**SEPTIN7 (Septin), Felis catus**

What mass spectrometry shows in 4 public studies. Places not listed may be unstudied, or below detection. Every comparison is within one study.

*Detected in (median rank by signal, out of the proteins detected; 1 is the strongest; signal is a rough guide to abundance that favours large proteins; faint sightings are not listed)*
  brain | #160 of 1300 (1 study)
  connective tissue | #250 of 1800 (1 study)
  renal cortex | #500 of 2600 (1 study)
  renal medulla | #540 of 2400 (1 study)
  adipose tissue | #230 of 350 (1 study)
  oocytes | #1200 of 3200 (1 study)